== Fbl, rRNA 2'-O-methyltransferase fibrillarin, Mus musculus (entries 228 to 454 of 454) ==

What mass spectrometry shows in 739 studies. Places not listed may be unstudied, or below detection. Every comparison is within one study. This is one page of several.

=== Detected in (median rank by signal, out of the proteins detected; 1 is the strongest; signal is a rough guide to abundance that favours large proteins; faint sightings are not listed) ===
- Hoxb8-derived macrophages | #1300 of 5100 (2 studies, 1200 to 1300)
- kidney tubules | #1400 of 6100 (2 studies, 1200 to 1600)
- kidney | #1300 of 5200 (23 studies, middle half 910 to 1800)
- hypothalamus | #1400 of 6200 (6 studies, 930 to 2500)
- lung neutrophils | #1100 of 4000 (2 studies, 390 to 1900)
- extensor digitorum longus muscle | #1000 of 3400 (2 studies, 1000 to 1100)
- cortical neurons | #1300 of 4900 (9 studies, middle half 680 to 1600)
- aortic root | #910 of 2400 (1 study)
- epididymal white adipose tissue | #1400 of 5500 (4 studies, 1000 to 2300)
- dorsal root ganglion | #1600 of 7900 (3 studies, 1100 to 2600)
- forebrain | #1600 of 7600 (1 study)
- mast cells | #1500 of 6600 (1 study)
- tendon | #1000 of 3000 (2 studies, 600 to 1400)
- tibialis anterior muscle | #930 of 2400 (2 studies, 800 to 1100)
- rod photoreceptors | #630 of 1100 (1 study)
- cerebellum | #1500 of 5700 (8 studies, middle half 1300 to 1700)
- brain endothelial cells | #1300 of 4300 (5 studies, 380 to 2000)
- oocytes and preimplantation embryos | #1000 of 2600 (1 study)
- liver endothelial cells | #1300 of 4100 (1 study)
- midbrain | #1400 of 5100 (1 study)
- kidney (Mus musculus with Mouse kidney parvovirus) | #910 of 2100 (1 study)
- dentate gyrus granule cell layer | #1300 of 3700 (1 study)
- soleus muscle | #1500 of 4800 (5 studies, 1000 to 1900)
- monocytic MDSCs | #950 of 1900 (1 study)
- femur | #1400 of 3700 (2 studies, 560 to 2100)
- brown adipose tissue | #1600 of 5300 (7 studies, 680 to 2600)
- cortical astrocytes | #1800 of 6500 (1 study)
- calvaria | #1500 of 4600 (1 study)
- cardiomyocytes | #1700 of 5800 (2 studies, 1400 to 2000)
- preosteoclasts | #1700 of 5600 (1 study)
- B16 cells | #1700 of 5600 (1 study)
- cortical neurons (Mus musculus with West Nile virus) | #1600 of 4800 (1 study)
- forearm bone | #1800 of 6400 (1 study)
- brainstem | #1600 of 5000 (2 studies, 1300 to 2000)
- mixed forebrain culture | #1300 of 3300 (1 study)
- saliva | #1200 of 2700 (1 study)
- flexor digitorum brevis muscle | #970 of 1700 (1 study)
- pelvis | #1900 of 6100 (1 study)
- 4-cell embryo | #1400 of 3600 (2 studies, 1300 to 1600)
- ventral tegmental area | #1400 of 3200 (1 study)
- type II pneumocytes | #970 of 1600 (1 study)
- cochlea | #940 of 1500 (1 study)
- peritoneal mast cells | #1700 of 4700 (1 study)
- prostate | #1400 of 3100 (2 studies, 1300 to 1400)
- right atrium | #1800 of 5500 (2 studies, 920 to 2800)
- astrocytes | #2100 of 6800 (2 studies, 1500 to 2600)
- granulosa cells | #1400 of 3200 (1 study)
- colonic mucus | #970 of 1500 (1 study)
- heart | #1700 of 4500 (21 studies, middle half 1200 to 2100)
- synovial fluid cells | #1400 of 3100 (1 study)
- ear dermis | #1100 of 2000 (1 study)
- skeletal muscle | #1500 of 3700 (11 studies, middle half 1200 to 1800)
- ileum | #1000 of 1600 (3 studies, 670 to 1100)
- visceral adipose tissue | #2100 of 6300 (2 studies, 1800 to 2300)
- embryo | #1900 of 5400 (2 studies, 440 to 3400)
- dentate gyrus | #1600 of 3800 (2 studies, 1400 to 1800)
- sperm | #1700 of 4200 (3 studies, 1700 to 2300)
- subcutaneous adipose tissue | #2100 of 6200 (2 studies, 1800 to 2300)
- diaphragm | #2100 of 6100 (1 study)
- left atrium | #2000 of 5300 (2 studies, 980 to 2900)
- oocytes | #1600 of 3700 (3 studies, 450 to 1900)
- brain | #2100 of 5700 (32 studies, middle half 1800 to 2400)
- left ventricle | #1900 of 4900 (4 studies, 920 to 3100)
- mini-oocytes | #2200 of 6000 (1 study)
- back skin dermis | #1200 of 1900 (1 study)
- right ventricle | #2100 of 4900 (3 studies, 1000 to 3300)
- muscle | #1800 of 3500 (2 studies, 1600 to 2000)
- frontal cortex | #2200 of 5400 (2 studies, 1500 to 2900)
- gastrocnemius muscle | #1700 of 3100 (4 studies, 1100 to 2500)
- hippocampal CA pyramidal cell layer | #2000 of 3800 (1 study)
- striatum | #2400 of 5700 (7 studies, 1100 to 3400)
- olfactory bulb | #2400 of 5200 (2 studies, 2100 to 2700)
- superior mesenteric artery | #1700 of 2400 (1 study)
- hippocampus | #2400 of 4800 (29 studies, middle half 1600 to 2800)
- heart left ventricle | #2300 of 4600 (4 studies, 1700 to 3200)
- hippocampal graft (Homo sapiens with Mus musculus) | #3000 of 7600 (1 study)
- primary hepatocytes | #2400 of 4900 (2 studies, 2000 to 2900)
- cerebral cortex | #2400 of 4400 (12 studies, middle half 1600 to 2600)
- thalamus | #3400 of 8800 (1 study)
- late 2-cell embryo | #2700 of 5200 (2 studies, 1800 to 3500)
- quadriceps muscle | #2400 of 4200 (2 studies, 2100 to 2700)
- cortico-hippocampal neurons | #2400 of 3800 (1 study)
- spinal cord | #2300 of 3500 (3 studies, 1100 to 2300)
- KP-1 cells | #2300 of 3600 (1 study)
- late 1-cell embryo | #2900 of 5200 (2 studies, 2100 to 3600)
- prefrontal cortex | #3000 of 5600 (4 studies, 2100 to 3500)
- GT1-7 cells | #2500 of 3700 (1 study)
- cortex | #3400 of 5400 (2 studies, 2400 to 4400)

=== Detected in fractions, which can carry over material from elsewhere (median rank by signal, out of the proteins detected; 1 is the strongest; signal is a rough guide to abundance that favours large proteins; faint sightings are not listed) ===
- pluripotent stem cells, chromatin | #22 of 5600 (1 study)
- embryonic stem cells, acid-extracted histones | #18 of 720 (2 studies, 11 to 25)
- Neuro-2a cells, insoluble fraction | #21 of 800 (1 study)
- C2C12 cells, nucleus | #100 of 5800 (1 study)
- leptotene/zygotene spermatocytes, chromatin | #55 of 1700 (1 study)
- hepatic stellate cells, membranes | #86 of 3900 (1 study)
- liver, pericentric heterochromatin | #78 of 2100 (1 study)
- embryonic stem cells, chromatin | #100 of 3400 (6 studies, 5 to 170)
- liver, nucleus | #110 of 2800 (1 study)
- early differentiated embryonic stem cells, chromatin | #150 of 4200 (1 study)
- embryonic stem cells, mitotic chromosomes | #140 of 3100 (1 study)
- mesothelial cells, membranes | #200 of 6000 (1 study)
- embryonic stem cells, nuclear extract | #150 of 3200 (2 studies, 100 to 190)
- epiblast stem cells, chromatin | #170 of 4000 (1 study)
- small intestinal epithelial cells, membranes | #300 of 6400 (1 study)
- iKras PDAC cells, RNA-bound proteins (OOPS interface) | #180 of 2200 (1 study)
- bone marrow-derived dendritic cells, phagosomes | #190 of 2300 (1 study)
- bone marrow, membranes | #440 of 8500 (1 study)
- forebrain excitatory neurons, nucleus | #220 of 2100 (1 study)
- induced regulatory T cells, cell surface | #240 of 2400 (1 study)
- embryonic stem cells, nucleus | #330 of 4200 (3 studies, 64 to 560)
- T-cell blasts, exosomes | #290 of 3100 (1 study)
- liver, nuclear extract | #460 of 6500 (1 study)
- retina outer nuclear layer, outer nuclear layer | #320 of 3200 (1 study)
- brain, nucleus | #330 of 3100 (1 study)
- T cells, extracellular vesicles | #160 of 620 (1 study)
- brain microvessels, microvascular fragments | #630 of 9100 (1 study)
- brain, pericentric heterochromatin | #360 of 2800 (1 study)
- pachytene/diplotene/diakinesis spermatocytes, chromatin | #310 of 2000 (1 study)
- embryonic fibroblasts, chromatin gradient fraction 3 | #240 of 990 (1 study)
- embryonic fibroblasts, chromatin gradient fraction 2 | #340 of 1900 (1 study)
- embryonic fibroblasts, chromatin gradient fraction 4 | #350 of 1900 (1 study)
- mesothelial cells, cytosol | #530 of 4200 (1 study)
- retina, membranes | #550 of 4200 (1 study)
- bone marrow, cytoplasm | #770 of 7300 (1 study)
- hepatic stellate cells, cytosol | #520 of 3100 (1 study)
- Engelbreth-Holm-Swarm sarcoma, extracellular matrix | #380 of 1600 (1 study)
- small intestinal epithelial cells, cytosol | #660 of 4900 (1 study)
- cytotoxic T cells, extracellular vesicles | #380 of 1500 (1 study)
- bone marrow neutrophils, neutrophil extracellular traps | #710 of 4600 (1 study)
- neocortex, polysomes | #470 of 2000 (1 study)
- iKras PDAC cells, OOPS organic phase | #560 of 2600 (1 study)
- liver, extracellular matrix | #590 of 2800 (1 study)
- stem cells, chromatin | #740 of 4300 (1 study)
- skeletal muscle, insoluble fraction | #490 of 1800 (1 study)
- brown adipose tissue, mitochondria | #790 of 4300 (1 study)
- bone marrow neutrophils, neutrophil extracellular traps (Mus musculus with SFTS virus) | #800 of 4200 (1 study)
- liver, post-nuclear supernatant | #760 of 3800 (1 study)
- spleen, integral membranes | #590 of 2200 (1 study)
- pancreas, soluble fraction | #790 of 4000 (1 study)
- J774 macrophages, light membranes | #700 of 3100 (1 study)
- kidney, nuclear extract | #1200 of 7200 (1 study)
- lung, nuclear extract | #1300 of 7400 (1 study)
- T-cell blasts, T-cell immunological synaptosomes | #870 of 3300 (1 study)
- cancer-associated fibroblasts, culture medium | #890 of 3400 (1 study)
- MH-S cells, extracellular vesicles | #1100 of 4300 (1 study)
- embryonic stem cells, cytosol | #950 of 3300 (1 study)
- liver, membranes | #1000 of 3500 (1 study)
- brain endothelial cells, extracellular vesicles | #1400 of 4900 (1 study)
- cerebral cortex, cytosol | #2100 of 8200 (1 study)
- hippocampus, cytosol | #2100 of 7800 (1 study)
- C2C12 cells, cytoplasm | #2000 of 6900 (1 study)
- cerebral cortex, synaptoneurosomes | #2300 of 8600 (1 study)

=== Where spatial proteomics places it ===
- nucleus | liver, RAW264.7 cells
- nucleus, non-chromatin | E14TG2a cells

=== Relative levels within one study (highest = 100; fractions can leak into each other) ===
- blastocyst 100, morula 38
- liver 100, kidney 62, brain 42
- blastocyst 100, morula 47, 8-cell embryo 33, 4-cell embryo 12, down to MII oocytes 9
- liver pericentric heterochromatin 100, liver nucleus 67, brain pericentric heterochromatin 25, brain nucleus 11
- microglia 100, BV-2 cells 58, cultured microglia 33
- liver 100, kidney 65, brain 42
- large intestine 100, liver 97, small intestine 93, stomach 82, down to skeletal muscle 31
- paw skin 100, dorsal root ganglion 49, sciatic nerve 41, dorsal spinal cord 22
- fractions of neural stem cells: nucleus 100, whole 8, cytosol 8
- fractions of 4T1 cells: small extracellular vesicles 100, large extracellular vesicles 94, 2800 g pellet 65, blebbisomes 38

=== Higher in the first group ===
- mouse oocytes and preimplantation embryos | 8-cell embryo vs 4-cell embryo | 2.5× (n=3)
- secreted proteins in concentrated culture supernatant of mouse 9091 pancreatic cancer cells | trametinib plus nintedanib (7 days) vs untreated | 6.4× (n=3)
- blastocysts from C57BL/6J female x PWK/PhJ male mice, cultured in vitro from 8-cell embryos vs full-grown oocytes of C57BL/6J female mice | blastocyst vs full-grown oocyte | 45× (n=2)
- decellularized extracellular matrix of colon from mice | DSS colitis day 80 vs healthy | 2.5× (n=5)
- mouse embryonic fibroblasts and early iPSC colonies during reprogramming with Yamanaka factors | CYLD-deficient vs wild-type, day 4 of reprogramming | 2× (n=3)
- epididymal visceral white adipose tissue of mice | 4 weeks high-fat diet then 4 weeks chow vs 8 weeks regular chow | 2.1× (n=5)
- gastrocnemius muscle of adult male mice | muscle-specific Taz knockout vs wild type, both on high-fat diet with fish oil | 1.8× (n=4)
- hearts of 26-day-old Bud23 fl/fl mice | Bud23 knockout (Mck-Cre) vs Cre-negative littermate control | 1.8× (n=3)
- NP-40 soluble fraction of left ventricles of 14-17 week old mice | Rbm20 P635L knock-in vs wild type | 1.4× (n=6)
- NP-40 soluble fraction of left ventricles of 14-17 week old mice | Rbm20 R636Q knock-in vs wild type | 1.5× (n=6)
- kidney of adult mice | unilateral ureteral obstruction vs sham operation | 1.8× (n=5)
- liver of adult male B6129SF1/J mice | Western diet with sugar water vs low-fat control diet | 2.7× (n=10)
- liver of female Lal-/- (lysosomal acid lipase-deficient) mice | lanifibranor (30 mg/kg, 21 days) vs vehicle | 1.6× (n=4)
- liver of mice | liver-specific Lonp1 knockout vs wild type | 1.7× (n=3)
- oocyte-like cells (mini-oocytes) induced in culture from mouse embryonic stem cells vs fully grown oocytes collected from ovaries of mice | 4F mini-oocytes (day 21) vs in vivo fully grown oocytes | 5.1× (n=3)
- oocyte-like cells (mini-oocytes) induced in culture from mouse embryonic stem cells vs fully grown oocytes collected from ovaries of mice | 8F mini-oocytes (day 21) vs in vivo fully grown oocytes | 4.5× (n=3)
- mouse oocytes and pre-implantation embryos, zona pellucida removed | morula vs 8-cell embryo | quantified only in Morula (n=2)
- mouse NIH-3T3 fibroblasts | valinomycin vs vehicle | 1.5× (n=3)
- primary hepatocytes isolated from liver of adult male C57BL/6NTac mice and 2D-cultured vs liver of adult male C57BL/6NTac mice | 24 h 2D culture of primary hepatocytes vs whole liver | 1.7× (n=8)
- right ventricle of mice | Pkp2 conditional knockout vs control | 1.5× (n=5)
- testis of six-week-old male C57 mice | NHWD870 (4 mg/kg, 3 weeks) vs untreated | 1.4× (n=3)

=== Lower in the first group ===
- brain of C57BL/6J mice | 4 weeks vs 1 week of age | 1.7× (n=9)
- EpCAM+ colonic epithelial cells sorted from distal colon of C57BL/6 mice | C. rodentium-attached vs non-attached cells, wild-type infection at 6 dpi | 1.4× (n=3)
- neutrophils differentiated from mouse Hoxb8 cells for 4 days vs mouse Hoxb8 cell-derived progenitors, before differentiation | day 4 neutrophils vs day 0 progenitors, control cells | 2.8× (n=3)
- inguinal white adipose tissue of adult male C57BL/6J mice | high-fat diet-induced obesity vs chow-fed control | 2× (n=5)
- mini-gut organoids grown from mouse Lgr5+ intestinal stem cells in Matrigel | differentiated enterocyte-like state (Wnt inhibition with IWP-2) vs crypt-like state (Wnt stimulation with CHIR99021) | 2× (n=3)
- mini-gut organoids grown in Matrigel from mouse Lgr5+ intestinal stem cells | differentiated (Wnt inhibition, IWP-2) vs crypt-like (Wnt stimulation, CHIR99021) | 2× (n=3)
- kidney of C57BL/6J mice | 4 weeks vs 1 week of age | 1.8× (n=10)
- oocytes isolated from mouse ovaries | postnatal day 5 vs day 2 | 2.3× (n=6)
- oocytes isolated from mouse ovaries | postnatal day 15 vs day 10 | 1.9× (n=6)
- pancreatic islets of female mice | beta-cell Vps41 knockout vs floxed control | 1.6× (n=3)
- islets of Langerhans from young adult mice | beta-cell Atg7 knockout vs littermate control | 1.5× (n=3)
- primary myoblasts isolated from mouse gastrocnemius muscle and expanded in culture | ERK inhibitor (24 h) vs DMSO | 1.7× (n=3)
- flow-sorted splenic CD4+ T cells from Plasmodium chabaudi-infected mice at day 6 of infection | activated (CD11a-positive) vs control (CD11a-negative) CD4+ T cells, in wild-type mice | 1.7× (n=3)
- flow-sorted splenic CD4+ T cells from Plasmodium chabaudi-infected mice at day 6 of infection | activated (CD11a-positive) vs control (CD11a-negative) CD4+ T cells, in P2rx7 knockout mice | 2.3× (n=3)

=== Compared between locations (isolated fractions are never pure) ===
- Mus musculus | brain capillary fraction vs whole brain lysate | 3× higher (n=4)
- Mus musculus | isolated brain endothelial cells vs full brain tissue | 12× higher (n=4)
- Mus musculus | dentate gyrus granule cells vs CA pyramidal cells | 2.2× higher (n=2)
- Mus musculus | dorsal spinal cord vs dorsal root ganglia | 2.2× lower (n=6)
- fractions of E14 mouse embryonic stem cells | nuclear extract vs cytosolic fraction | 8.1× higher (n=2)
- Mus musculus | kidney vs brain | 1.4× higher (n=2)
- Mus musculus | kidney vs brain | 1.5× higher (n=2)
- Mus musculus nuclear extract | kidney vs liver, ZT4 | 2.9× lower (n=3)
- Mus musculus nuclear extract | kidney vs liver, ZT7 | 2.9× lower (n=3)
- Mus musculus | Lgr5-high cells vs Lgr5-low cells | 1.6× higher (n=12)
- Mus musculus | liver vs brain | 2.4× higher (n=2)
- Mus musculus nuclear extract | lung vs liver, ZT7 | 7× lower (n=3)
- mouse neural stem cells | nucleus vs whole cell input | 12× higher (n=4)
- mouse neural stem cells | nucleus vs cytosol | 12× higher (n=4)
- Mus musculus | sorted mast cells vs total peritoneal exudate cells | 2.3× lower (n=6)
- Mus musculus | pDC vs cDC1 | 1.8× lower (n=4)
- Mus musculus | outer nuclear layer vs photoreceptor segments, in control mice | 13× higher (n=6)
- Mus musculus T-cell blasts | TIS vs parental cell lysate | 5× lower (n=3)
- Mus musculus T-cell blasts | TIS vs parental cell lysate | 4.8× lower (n=3)
- Mus musculus T-cell blasts | exosomes vs parental cell lysate | 1.9× lower (n=3)

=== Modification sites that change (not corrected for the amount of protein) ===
- S130 phosphorylation (P35550): mouse 3T3-L1 adipocytes differentiated in culture | TNF vs untreated, both insulin-stimulated | 1.7× higher (n=4)
- S130 phosphorylation (P35550): ULK1/ULK2 double knockout mouse embryonic fibroblasts | HBSS starvation (1 h) vs fed DMEM, in ULK1-re-expressing cells | 1.5× lower (n=5)
- S130 phosphorylation (P35550): mouse embryonic stem cells (E14TG2a) differentiated towards epiblast-like cells | 30 min of epiblast-like cell induction vs untreated | quantified only in 30 min (n=4)
- S130 phosphorylation (P35550): hippocampus of adult male C57BL/6N mice | pilocarpine-induced status epilepticus vs mock treatment, both 4 h after, diazepam given to both | 1.6× higher (n=4)
- S130 phosphorylation (P35550): hippocampus of adult male C57BL/6N mice | pilocarpine-induced status epilepticus vs mock treatment, both 24 h after, diazepam given to both | 2.2× higher (n=4)
- S130 phosphorylation (P35550): liver of mice | long-acting glucagon analogue vs vehicle, chow diet | 4× higher (n=4)
- S130 phosphorylation (P35550): liver of mice | long-acting glucagon analogue vs vehicle, wild type on high-fat diet | 3.1× higher (n=4)
- S130 phosphorylation (P35550): quiescent primary lung fibroblasts from mice, grown to confluence in culture | 32 °C vs 37 °C, both in 350 mOsm/l medium | 2.8× lower (n=2)